Metabolites identified in pooled tissues of Canada goldenrod (Solidago canadensis)

Canada goldenrod is a perennial in the aster family, native to North America and invasive in Europe and Asia. Several of its tissues were analysed by liquid chromatography with tandem mass spectrometry, and the results were merged into one reference list. Compounds were named by matching their fragment spectra to reference libraries, which suggests a structure but does not prove it.

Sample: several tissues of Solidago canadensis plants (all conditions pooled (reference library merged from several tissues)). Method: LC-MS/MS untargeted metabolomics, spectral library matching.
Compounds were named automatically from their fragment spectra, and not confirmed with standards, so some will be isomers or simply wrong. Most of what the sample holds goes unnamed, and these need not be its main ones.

3,4,5-Tricaffeoylquinic acid; 3,4-Dicaffeoylquinic acid; 3-O-Feruloylquinic acid; 4-Oxododecanedioic acid; 5'-Methylthioadenosine; Arginine; Chlorogenic acid; Choline; Coniferyl aldehyde; Dihydroactinidiolide; FA 18:4;O; Feruloyltyramine; Glutamine; Glycerophosphocholine; Guanine.
Guanosine; Histidine; Jasmonic acid; Methionine; Nicotinamide riboside; Pantothenic acid; Phe-Phe; Phenylacetylaspartic acid; Phosphocholine; Riboflavin; Sinapaldehyde; Syringaldehyde; Tryptophan; Vicenin 2.

Several caffeoylquinic acids appear, including chlorogenic acid and di- and tri-caffeoylquinic acids, a family of phenolics typical of the aster family. The lignin-pathway aldehydes coniferyl aldehyde and sinapaldehyde are present alongside syringaldehyde, feruloyltyramine and the wound hormone jasmonic acid. Each name rests on a single library match, so isomers such as the positions of caffeoyl groups are uncertain.